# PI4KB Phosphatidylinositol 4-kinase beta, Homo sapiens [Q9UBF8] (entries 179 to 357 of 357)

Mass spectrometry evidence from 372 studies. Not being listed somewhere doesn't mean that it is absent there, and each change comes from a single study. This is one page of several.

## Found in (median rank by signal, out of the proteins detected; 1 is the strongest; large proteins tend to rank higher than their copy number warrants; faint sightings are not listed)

- induced neurons  no. 4400 of 7600 (3 studies, 4100 to 4500)
- liver sinusoidal endothelial cells  no. 4200 of 6800 (1 study)
- glioblastoma cells  no. 4300 of 7200 (3 studies, 3200 to 5000)
- monocyte-derived macrophages  no. 3900 of 5800 (2 studies, 3800 to 3900)
- Ewing sarcoma xenograft tumors (Homo sapiens with Mus musculus)  no. 3800 of 5600 (1 study)
- A375R cells  no. 3800 of 5600 (1 study)
- brain  no. 4100 of 6300 (1 study)
- OCI-AML2 cells  no. 4000 of 6100 (1 study)
- A549-hACE2 cells  no. 4200 of 6700 (1 study)
- fibroblasts  no. 4300 of 7000 (2 studies, 4000 to 4700)
- U-87 MG cells  no. 4600 of 7900 (2 studies, 4400 to 4800)
- DLD-1 cells  no. 5000 of 9300 (2 studies, 4400 to 5600)
- MOLM-13 cells  no. 4200 of 6600 (2 studies, 2600 to 5800)
- OV81.2 cells  no. 4400 of 7200 (1 study)
- placenta barrier model  no. 4400 of 7000 (1 study)
- A549 cells (Homo sapiens with Influenza A virus)  no. 4900 of 8800 (2 studies, 4100 to 5700)
- Calu-3 cells (Homo sapiens with Severe acute respiratory syndrome coronavirus 2)  no. 4500 of 7400 (1 study)
- A549-hACE2 cells (Homo sapiens with Severe acute respiratory syndrome coronavirus 2)  no. 4300 of 6700 (1 study)
- lung  no. 5200 of 9800 (2 studies, 4200 to 6200)
- LPS141 cells  no. 4800 of 8200 (1 study)
- MEG-01 cells  no. 4600 of 7400 (1 study)
- skin organoid epidermis  no. 4500 of 7100 (1 study)
- HepG2 cells  no. 4800 of 8200 (3 studies, 4000 to 6400)
- MFM223 and MDA-MB-231 cells  no. 4400 of 6900 (1 study)
- iPSC-derived neurons  no. 4600 of 7500 (2 studies, 4200 to 5000)
- U-937 cells  no. 4300 of 6400 (3 studies, 3700 to 4400)
- cervical squamous cell carcinoma cells  no. 4300 of 6300 (1 study)
- microglia  no. 4600 of 7200 (1 study)
- PANC-1 cells  no. 4700 of 7500 (4 studies, 3400 to 5300)
- A2780 cells  no. 4600 of 7300 (1 study)
- induced pluripotent stem cells  no. 4900 of 8100 (5 studies, 4400 to 6600)
- U2OS cells  no. 4800 of 7800 (6 studies, 3900 to 6200)
- HT-1080 cells  no. 4900 of 8200 (3 studies, 2500 to 5200)
- NCI-H2030 cells  no. 4800 of 7900 (1 study)
- TT cells  no. 4900 of 8100 (1 study)
- SK-MEL-2 cells  no. 4900 of 8000 (1 study)
- HaCaT cells  no. 5000 of 8400 (3 studies, 3600 to 5600)
- 1BR3-hTERT cells  no. 4700 of 7400 (1 study)
- colon goblet cells  no. 4500 of 6800 (1 study)
- dermal fibroblasts  no. 4400 of 6400 (3 studies, 3700 to 4400)
- white matter  no. 4600 of 6900 (1 study)
- SNU-C5 cells (Homo sapiens with Escherichia coli)  no. 5300 of 9100 (1 study)
- blood outgrowth endothelial cells  no. 5100 of 8300 (1 study)
- PSN1 cells  no. 5300 of 8900 (1 study)
- NCI-H660 cells  no. 5500 of 9500 (1 study)
- leukemic stem/progenitor cells  no. 5000 of 7800 (1 study)
- GP2d cells  no. 4600 of 6700 (1 study)
- SW1990 cells  no. 4700 of 7000 (1 study)
- Ishikawa cells  no. 4700 of 6800 (1 study)
- CD34+ hematopoietic stem/progenitor cells  no. 4700 of 7000 (1 study)
- SNU-C5 cells  no. 5100 of 8000 (1 study)
- H441 cells  no. 5000 of 7600 (1 study)
- brain endothelial cells  no. 5300 of 8500 (1 study)
- exocrine pancreas  no. 4700 of 6700 (1 study)
- SW480 cells  no. 5200 of 8200 (2 studies)
- BT-20 cells  no. 5200 of 8100 (1 study)
- kidney endothelial cells  no. 5400 of 8500 (1 study)
- medulloblastoma  no. 5300 of 8200 (1 study)
- Jurkat cells  no. 5100 of 7700 (5 studies, 2800 to 5200)
- medulloblastoma tumor  no. 5300 of 8300 (1 study)
- HT-29 cells  no. 5600 of 9100 (3 studies, 4200 to 5900)
- liver endothelial cells  no. 5400 of 8400 (1 study)
- LNCaP cells  no. 5600 of 8800 (1 study)
- lung endothelial cells  no. 5500 of 8500 (1 study)
- SW620 cells  no. 5300 of 7900 (1 study)
- A431 cells  no. 5300 of 7900 (1 study)
- IMR-90 cells  no. 5200 of 7500 (1 study)
- cardiac endothelial cells  no. 5500 of 8400 (1 study)
- mobilized peripheral blood CD34+ cells  no. 5500 of 8300 (1 study)
- head and neck squamous cell carcinoma tumor  no. 5900 of 9200 (1 study)
- COR-L24 cells  no. 5700 of 8500 (1 study)
- aortic endothelial cells  no. 5800 of 8600 (1 study)
- Flp-In T-REx 293 cells  no. 5700 of 8300 (1 study)
- endothelial colony forming cells  no. 5700 of 8300 (1 study)
- Merkel cell carcinoma xenograft tumor (Homo sapiens with Mus musculus)  no. 6600 of 11000 (1 study)
- ovarian tumor  no. 6100 of 8900 (1 study)
- embryoid bodies  no. 6500 of 9500 (1 study)
- iPSC-derived cardiomyocytes  no. 7300 of 11000 (1 study)

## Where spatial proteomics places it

- proteasome  U2OS cells
- cytosol, including cytoskeleton  MCF7 cells
- cytosol  SGBS preadipocytes

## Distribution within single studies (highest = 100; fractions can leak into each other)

- HCC1187 cells 100, LCC2 cells 70, MCF7 cells 66, SK-BR-3 cells 64, down to HCC1937 cells 41
- HCC2157 cells 100, MDA-MB-453 cells 86, HCC1599 cells 77, BT-549 cells 71, down to HCC1937 cells 47
- foreskin fibroblasts 100, embryoid bodies 73, embryonic stem cells 58
- HEK293T cells 100, SK-N-AS cells 61, CAL-33 cells 44, Jurkat cells 39
- HEK293T cells 100, RPE1 cells 51, U2OS cells 43, HCT116 cells 36
- MCF7 cells 100, NCI-H1975 cells 72, BLM cells 62, SK-MEL-147 cells 58, down to A431 cells 32
- MIA PaCa-2 cells 100, PANC-1 cells 69, Panc 10.05 cells 64, HPAC cells 34, down to AsPC-1 cells 23

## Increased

- primary B cells isolated from human peripheral blood and cultured; EBV infection (4 days) vs uninfected: 1.4x (n=3)
- surgically resected breast tissue from patients with triple-negative breast cancer; triple-negative breast tumor vs matched adjacent non-tumor tissue: 1.9x (n=9)
- human HEK293 Flp-In T-REx cells; ATP5MG-tFT expression vs no fusion protein: quantified only in ATP5MG-tFT (n=4)
- human HL-60 acute myeloid leukemia cells; venetoclax-azacitidine resistant subline vs parental: 2.3x (n=4)
- human Huh7 hepatoma cells; MERS-CoV infection (24 h) vs mock: 1.4x (n=3)
- induced hepatocytes differentiated from human iPSCs in culture vs human induced pluripotent stem cells; induced hepatocytes vs iPSCs, both control: 1.6x (n=5)
- H9 human embryonic stem cells differentiating into induced neurons by NGN2 induction; day 1 vs day 0 of neuronal differentiation: 1.4x (n=2)
- H9 human embryonic stem cells differentiating into induced neurons by NGN2 induction; day 2 vs day 0 of neuronal differentiation: 1.6x (n=2)
- H9 human embryonic stem cells differentiating into induced neurons by NGN2 induction; day 4 vs day 0 of neuronal differentiation: 1.6x (n=2)
- H9 human embryonic stem cells differentiating into induced neurons by NGN2 induction; day 6 vs day 0 of neuronal differentiation: 1.6x (n=2); this study has 3 more such comparisons
- human iPSC-derived cells carrying doxycycline-inducible NGN2, cultured feeder-free; day 7 of neuronal induction vs undifferentiated iPSCs: 1.9x (n=3)
- human iPSC-derived cells carrying doxycycline-inducible NGN2, cultured feeder-free; day 14 of neuronal induction vs undifferentiated iPSCs: 1.9x (n=3)
- human induced pluripotent stem cells differentiated into keratinocytes in culture; day 17 of differentiation vs day 0: 2x (n=5)
- liver tissue from patients with hepatocellular carcinoma; hepatocellular carcinoma tumor vs adjacent non-tumor tissue: 3x (n=124)
- human SH-SY5Y neuroblastoma cells; differentiated vs undifferentiated, wild type: 1.9x (n=3)
- human naive pluripotent stem cells differentiated in 2D culture toward trophectoderm; 2% DMSO vs N2B27 medium without DMSO: 1.7x

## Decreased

- BRAF-inhibitor-resistant human A375R melanoma cells selected with PLX4032; CR-1-31-B (10 nM, 36 h) vs DMSO: 1.6x (n=4)
- FACS-sorted erythroid cells from in vitro differentiation of human CD34+ hematopoietic stem and progenitor cells; orthochromatic stage vs polychromatophilic stage: 1.8x (n=4)
- patient-derived GNS166 glioma stem cells cultured as adherent neural stem cell cultures; 5 µM FRB44 vs untreated: 2.3x (n=4)
- patient-derived GNS166 glioma stem cells cultured as adherent neural stem cell cultures; 5 µM FRB56 vs untreated: 2.1x (n=4)
- human HFFF-TERT telomerase-immortalised foreskin fibroblasts; MVA infection with cytosine arabinoside (18 h) vs mock-infected: 1.5x (n=2)
- human Huh7.5 hepatoma cells transduced with lentivirus; Zika virus infection vs mock, in empty-vector control cells: 1.8x (n=4)
- human Huh7.5 hepatoma cells transduced with lentivirus; dengue virus 2 infection vs mock, in empty-vector control cells: 1.6x (n=5)
- human Ff-I01 iPSCs differentiated into hepatocyte-like cells in 2D culture; day 17 of differentiation vs day 0 iPSCs: 2.6x (n=2)
- human Ff-I01 iPSCs differentiated into hepatocyte-like cells in 2D culture; day 21 of differentiation vs day 0 iPSCs: 3.4x (n=3)
- human LNCaP prostate cancer cells vs human RWPE-1 benign prostate epithelial cells; LNCaP prostate cancer cells vs benign RWPE-1 cells, both in MEM: 2.2x (n=3)
- human LNCaP cells; compound T (48 h) vs DMSO: 1.6x (n=3)
- human MDA-MB-231 triple-negative breast cancer cells; TR-57 (150 nM, 48 h) vs DMSO vehicle: 1.7x (n=11)
- human PANC-1 pancreatic cancer cells; RMC-7977 (168 h) vs DMSO: 1.5x (n=3)
- in vitro differentiated human SGBS adipocytes; 10 µM TBBPA vs DMSO (8 days): 2.1x (n=4)
- in vitro differentiated human SGBS adipocytes; 10 µM TCBPA vs DMSO (8 days): 1.5x (n=4)
- PMA-differentiated human THP-1 macrophages; MVA infection (12 h) vs mock-infected (12 h): 1.3x (n=2)

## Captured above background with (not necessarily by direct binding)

- streptavidin pull-downs from human A2780 ovarian cancer cells expressing mycBirA*; mycBirA*-Rab11a vs mycBirA* alone: quantified only in Rab11a (n=4)
- streptavidin pull-downs of biotinylated proteins from human cells with doxycycline-inducible TurboID fusions; RAF1 catalytic domain-TurboID vs GFP-TurboID, both serum starved for 20 h: 2x (n=3)
- pull-downs with recombinant K57A-Rlig1 from lysates of human HEK293 Rlig1-knockout cells vs pull-downs with beads alone from lysates of human HEK293 Rlig1-knockout cells; K57A-Rlig1 pull-down vs bead control, unstressed cells: 4.6x (n=3)
- Strep affinity pull-downs from human HEK293T cells; TwinStrep-AMPK alpha1 pull-down vs vector control pull-down: 13x (n=3)
- anti-GFP BiCAP pull-downs from human HEK293T cells co-expressing V1 and V2 constructs; FAM134B BiCAP pull-down vs control vector pull-down: 2x (n=3)
- anti-FLAG pull-downs from human HEK293T cells; FLAG-USP19 pull-down vs FLAG-MXRA8 pull-down: 2.2x (n=4)
- streptavidin pull-downs of biotinylated proteins from human umbilical vein endothelial cells (HUVEC); Rab3b-APEX2 pull-down vs NES-APEX2 pull-down: 2x (n=3)

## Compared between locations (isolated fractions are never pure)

- Homo sapiens CD4+ T cells; nucleus vs cytosol, resting cells: 4.1x lower (n=3)
- Homo sapiens CD4+ T cells; membrane/organelle fraction vs cytosol, resting cells: 2.2x lower (n=3)
- Homo sapiens; foreskin fibroblasts vs H9 embryonic stem cells: 1.5x higher (n=3)
- Homo sapiens; foreskin fibroblasts vs HS980 embryonic stem cells: 1.7x higher (n=3)
- Homo sapiens; hiPS cells vs HEK293 cells, both carrying inducible KRAB-dCas9: 4.8x lower (n=3)
- Homo sapiens; islets vs exocrine tissue, non-pregnant: 1.6x higher (n=6)

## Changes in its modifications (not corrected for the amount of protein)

- S256 phosphorylation (Q9UBF8): human retinal pigment epithelial cells; okadaic acid vs untreated: 1.6x higher (n=3)
- S258 phosphorylation (Q9UBF8): human BL-2 Burkitt lymphoma cells; 30 min anti-IgM stimulation vs unstimulated, both with DMSO solvent: 1.4x higher (n=2)
- S258 phosphorylation (Q9UBF8): human retinal pigment epithelial cells; USP7 inhibitor (4 h) vs untreated: 1.5x higher (n=2)
- S258 phosphorylation (Q9UBF8): human skin-derived mast cells cultured from skin; SCF (8 min) vs untreated: 2.8x higher (n=3)
- S258 phosphorylation (Q9UBF8): human skin-derived mast cells cultured from skin; SCF (30 min) vs untreated: 3.1x higher (n=3)
- S258 phosphorylation (Q9UBF8): human skin-derived mast cells cultured from foreskin tissue; SCF (8 min) vs untreated: 2.8x higher (n=3)
- S258 phosphorylation (Q9UBF8): human skin-derived mast cells cultured from foreskin tissue; SCF (30 min) vs untreated: 3.1x higher (n=3)
- S266 phosphorylation (Q9UBF8): human BL-2 Burkitt lymphoma cells; 30 min anti-IgM stimulation vs unstimulated, both with DMSO solvent: 1.8x lower (n=2)
- S266 phosphorylation (Q9UBF8): human HMEC-1 microvascular endothelial cells; calcium ionophore-derived EVs (30 min) vs PBS: 2.5x lower (n=3)
- S266 phosphorylation (Q9UBF8): human MIA PaCa-2 pancreatic cancer cells; MRTX1257 (24 h) vs DMSO: 1.5x lower (n=4)
- S266 phosphorylation (Q9UBF8): human PANC-1 pancreatic carcinoma cells; vvDD-IL2 vaccinia virus infection vs mock: 1.4x lower (n=4)
- S277 phosphorylation (Q9UBF8): human 59M ovarian cancer cells; CT45 siRNA vs control siRNA, carboplatin: 2.4x lower (n=4)
- S277 phosphorylation (Q9UBF8): human HMEC-1 microvascular endothelial cells; cardiac progenitor cell EVs (30 min) vs PBS: 2x lower (n=3)
- S277 phosphorylation (Q9UBF8): human RPE1 epithelial cells; DYRK1B-SFB overexpression (doxycycline, 36 h) vs DYRK1B control line: 1.8x higher (n=2)
- S425 phosphorylation (Q9UBF8): human BL-2 Burkitt lymphoma cells; 30 min anti-IgM stimulation vs unstimulated, both with DMSO solvent: 2.5x higher (n=2)
- S425 phosphorylation (Q9UBF8): human DLD-1 cells; 10% serum (10 min) vs untreated: 9.4x higher (n=4)
- S428 phosphorylation (Q9UBF8): human 59M ovarian cancer cells; CT45 siRNA vs control siRNA, untreated: 2.2x lower (n=4)
- S428 phosphorylation (Q9UBF8): washed blood platelets from healthy adult volunteers; CRP-XL (10 µg/ml, 5 min) vs resting: 1.6x lower (n=5)
- S428 phosphorylation (Q9UBF8): human MCF-7 breast cancer cells; FGF4 (1 h) vs untreated: 1.7x lower (n=3)
- S428 phosphorylation (Q9UBF8): human MIA PaCa-2 pancreatic cancer cells; MRTX1257 (24 h) vs DMSO: 1.4x higher (n=4)
- S428 phosphorylation (Q9UBF8): human OVCAR5 ovarian cancer cells; cisplatin for 24 h vs untreated, V5-CT45 cells: 1.6x lower (n=4)
- S428 phosphorylation (Q9UBF8): human retinal pigment epithelial cells; USP7 inhibitor (2 h) vs untreated: 1.4x lower (n=3)
- S428 phosphorylation (Q9UBF8): human retinal pigment epithelial cells; USP7 inhibitor (4 h) vs untreated: 1.5x lower (n=2)
- S428 phosphorylation (Q9UBF8): human retinal pigment epithelial cells; okadaic acid vs untreated: 1.4x lower (n=3)
- S428 phosphorylation (Q9UBF8): differentiated human SGBS adipocytes at day 12; 2 µM rosiglitazone vs solvent control: 1.8x higher (n=4)
- S428 phosphorylation (Q9UBF8): differentiated human SGBS adipocytes at day 12 vs human SGBS preadipocytes; differentiated adipocytes (solvent) vs preadipocytes: 1.9x higher (n=4)
- S511 phosphorylation (Q9UBF8): human DLD-1 cells; 10% serum (10 min) vs untreated: 1.7x higher (n=4)
- S511 phosphorylation (Q9UBF8): human NCI-H358 lung cancer cells; MRTX1257 (72 h) vs DMSO: 1.4x higher (n=4)
- S511 phosphorylation (Q9UBF8): human HaCaT cells; 10% serum (10 min) vs untreated: 1.5x higher (n=4)
- S511 phosphorylation (Q9UBF8): human HCT116 cells; Salmonella infection (30 min) vs uninfected: 1.7x higher (n=3)
- S511 phosphorylation (Q9UBF8): human hepatocellular carcinoma cells, phosphopeptide-enriched; glucagon vs vehicle: 5.3x higher (n=4)
- S511 phosphorylation (Q9UBF8): human Jurkat T cells; activation for 18 h vs unstimulated: 1.6x higher (n=3)
- S511 phosphorylation (Q9UBF8): human PANC-1 pancreatic carcinoma cells; vvDD-IL2 vaccinia virus infection vs mock: 1.9x lower (n=4)
- S511 phosphorylation (Q9UBF8): human retinal pigment epithelial cells; okadaic acid vs untreated: 1.4x higher (n=3)
- S511 phosphorylation (Q9UBF8): differentiated human SGBS adipocytes at day 12; 2 µM rosiglitazone vs solvent control: 5.1x higher (n=4)
- S511 phosphorylation (Q9UBF8): human pluripotent stem cells differentiating into cerebral organoids; 4 days vs 0 min of differentiation: 2.4x higher (n=4)
- S511 phosphorylation (Q9UBF8): human pluripotent stem cells differentiating into cerebral organoids; 8 days vs 0 min of differentiation: 2.2x higher (n=4)
- S511 phosphorylation (Q9UBF8): human SW-480 colorectal adenocarcinoma cells; LB-100 (4 µM, 12 h) vs untreated: 2.4x higher (n=4)
- T263 phosphorylation (Q9UBF8): human MIA PaCa-2 pancreatic cancer cells; MRTX1257 (24 h) vs DMSO: 2.1x lower (n=4)
- T426 phosphorylation (Q9UBF8): human DLD-1 cells; 10% serum (10 min) vs untreated: 24x higher (n=4)
- T517 phosphorylation (Q9UBF8): human BL-2 Burkitt lymphoma cells; 30 min anti-IgM stimulation vs unstimulated, both with DMSO solvent: 1.4x lower (n=2)
- T517 phosphorylation (Q9UBF8): human BT-474 cells; 10% serum (10 min) vs untreated: 1.6x higher (n=4)
- T517 phosphorylation (Q9UBF8): human cardiac myocytes (HCM) in culture; 10% serum (10 min) vs untreated: 3.4x higher (n=4)
- T517 phosphorylation (Q9UBF8): human DLD-1 cells; 10% serum (10 min) vs untreated: 2.5x higher (n=4)
- T517 phosphorylation (Q9UBF8): human ML-1 cells; 10% serum (10 min) vs untreated: 1.6x higher (n=4)
- T517 phosphorylation (Q9UBF8): human retinal pigment epithelial cells; okadaic acid vs untreated: 2.2x higher (n=3)